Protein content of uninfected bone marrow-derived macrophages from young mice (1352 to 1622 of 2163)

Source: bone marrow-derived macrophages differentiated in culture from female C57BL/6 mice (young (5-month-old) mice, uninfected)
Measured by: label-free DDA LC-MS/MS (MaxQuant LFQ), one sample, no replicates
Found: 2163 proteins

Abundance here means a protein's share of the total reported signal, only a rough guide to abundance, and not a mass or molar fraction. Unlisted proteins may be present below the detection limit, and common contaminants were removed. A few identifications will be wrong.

rank,symbol,amount (ppm)
1352,Bak1,71
1353,Isoc1,71
1354,Gsdmd,71
1355,Celf2,71
1356,Acot9/Acot10,71
1357,Ppp3r1,71
1358,Timm50,71
1359,Gmds,71
1360,Ppp5c,71
1361,Ufd1,71
1362,Pirb,71
1363,Suclg2,71
1364,Ociad1,70
1365,Hnrnpa0,70
1366,Scamp1,70
1367,Plxnb2,70
1368,Derl1,70
1369,Kif13b,70
1370,Nptn,70
1371,Tma7,70
1372,Hip1,70
1373,Bin2,70
1374,Uqcrfs1,70
1375,Acot2/Acot1,70
1376,Hdhd2,70
1377,Aco1,70
1378,Sh3glb1,70
1379,Anp32e,70
1380,Hdac1,70
1381,Coa3,70
1382,Stk4,69
1383,Iscu,69
1384,Tomm34,69
1385,Ppp1r9b,69
1386,Ufc1,69
1387,Arl11,69
1388,Tm9sf2,69
1389,Gorasp2,69
1390,Sptlc2,69
1391,Sf3b2,69
1392,Anp32a,69
1393,Uba5,69
1394,Napg,69
1395,Snrpa,69
1396,Emc1,68
1397,Nqo1,68
1398,Samhd1,68
1399,Vps52,68
1400,Dync1li2,68
1401,Uba2,68
1402,Nop58,68
1403,Arhgap25,68
1404,Stat3,68
1405,Adpgk,67
1406,Atg7,67
1407,Pitrm1,67
1408,Mroh1,67
1409,Csnk2b,67
1410,Sppl2a,67
1411,Slc25a13,67
1412,Epb41l1,67
1413,Vac14,67
1414,Mavs,67
1415,Hgs,66
1416,Ptpn7,66
1417,Colgalt1,66
1418,Stk38,66
1419,Eml2,66
1420,Skic8,66
1421,Magt1,66
1422,Hnrnpr,66
1423,Pacc1,66
1424,RTRAF,66
1425,Marcksl1,66
1426,Kpna3,66
1427,Ppm1g,66
1428,Dhx15,66
1429,Ubxn1,66
1430,Rsl1d1,66
1431,Gaa,66
1432,Clptm1,66
1433,Tnpo1,65
1434,Pfdn6,65
1435,Mtss1,65
1436,Gcn1,65
1437,Xpo1,65
1438,Akr1b10,65
1439,Ifi30,65
1440,Fgd3,65
1441,Ube2v2,65
1442,Pxn,65
1443,Acadsb,65
1444,Emc8,64
1445,Nomo1,64
1446,Myg1,64
1447,Rab7b,64
1448,Nploc4,64
1449,Ncln,64
1450,Sf3b5,64
1451,Itgav,64
1452,Gbe1,64
1453,Pgp,64
1454,Pycr2,64
1455,Myadm,64
1456,Pcca,64
1457,Fkbp3,64
1458,Bag6,64
1459,Thrap3,64
1460,Tecpr1,63
1461,Tmem120a,63
1462,Chtop,63
1463,Rab35,63
1464,Srp68,63
1465,Cnbp,63
1466,Pfdn5,63
1467,Yars1,63
1468,Vta1,63
1469,Mcm6,63
1470,Vps26b,63
1471,Sptan1,62
1472,Myo1e,62
1473,Chmp3,62
1474,Acsl1,62
1475,Opa1,62
1476,Rdh11,62
1477,Vps13c,62
1478,Sphk2,62
1479,Tmem205,62
1480,Akr7a2,62
1481,Rbm14,62
1482,Dazap1,62
1483,Sptlc1,62
1484,Arap1,62
1485,Ppp1r7,62
1486,Irgm1,62
1487,Lrrc47,62
1488,Tsg101,61
1489,Lpp,61
1490,Nipsnap2,61
1491,Samm50,61
1492,Ak3,61
1493,Map7d1,61
1494,Ubqln2,61
1495,Aldh3b1,61
1496,Ero1a,61
1497,Ctsh,61
1498,Cnpy3,61
1499,Srprb,60
1500,Man2a1,60
1501,Itga5,60
1502,Nub1,60
1503,Tbcb,60
1504,Sptbn1,60
1505,Ergic1,60
1506,Dnajc3,60
1507,Babam2,60
1508,Chordc1,60
1509,Sf3b1,60
1510,Prkar2b,60
1511,Csde1,60
1512,Nudt21,59
1513,Eif4g2,59
1514,Rras,59
1515,Pkn1,59
1516,Qki,59
1517,Bpnt1,59
1518,Mecr,59
1519,Bclaf1,59
1520,Ppid,59
1521,Ctps2,59
1522,Ruvbl1,59
1523,Ndufb10,59
1524,Ccdc22,59
1525,Rbbp7,59
1526,Rufy1,59
1527,Mapkapk2,59
1528,Ist1,59
1529,Lactb,59
1530,Sts,59
1531,Rab4b,59
1532,Afg3l2,58
1533,Scly,58
1534,Rab3il1,58
1535,Q91V76,58
1536,Akap10,58
1537,Plaa,58
1538,Pafah1b3,58
1539,Glul,58
1540,Emc2,58
1541,Rcc1,58
1542,Zc3hav1,58
1543,Htra2,58
1544,Sh3bp1,58
1545,Pbdc1,58
1546,Snx9,58
1547,Ctbp1,58
1548,Mesd,58
1549,Capn1,57
1550,Gpr137b,57
1551,Armc1,57
1552,Dcxr,57
1553,Acap2,57
1554,Ampd3,57
1555,Dek,57
1556,Cpne1,57
1557,Gusb,57
1558,Dok3,57
1559,Osbp,57
1560,Hmgn2,57
1561,Iah1,57
1562,Cops2,57
1563,Bcap29,57
1564,Dennd10,56
1565,Tmed4,56
1566,Hnrnpul1,56
1567,Nudt5,56
1568,Arrb2,56
1569,Cops6,56
1570,Cyfip2,56
1571,Arfgef2,56
1572,Rbm39,56
1573,Sf3a1,56
1574,Commd3,56
1575,Pigk,56
1576,Slc25a10,56
1577,Pck2,56
1578,Mpc2/Znf142,56
1579,Galm,56
1580,Atg5,56
1581,Pstpip1,56
1582,Rps6ka3,56
1583,Me1,56
1584,Numb,56
1585,Psme3,55
1586,Trim25,55
1587,Hspbp1,55
1588,Nit2,55
1589,Fubp1,55
1590,Luc7l2,55
1591,Npepl1,55
1592,Mtarc2,55
1593,Atg3,55
1594,Agps,55
1595,Mthfd1l,55
1596,Cmas,55
1597,Snrnp200,55
1598,Ap1g1,55
1599,Pycr3,54
1600,Agl,54
1601,Iars2,54
1602,Mta2,54
1603,Atp13a1,54
1604,Cttn,54
1605,Tmem14c,54
1606,Msra,54
1607,Snx30,54
1608,Ldah,54
1609,Ssrp1,54
1610,Dnm1l,54
1611,Tbc1d2,54
1612,Endod1,54
1613,Ndufa9,54
1614,Pcbd2,54
1615,Lsm2,54
1616,Acsl4,53
1617,Apip,53
1618,Cd300a,53
1619,Stoml2,53
1620,Washc2,53
1621,Prkcb,53
1622,Washc1,53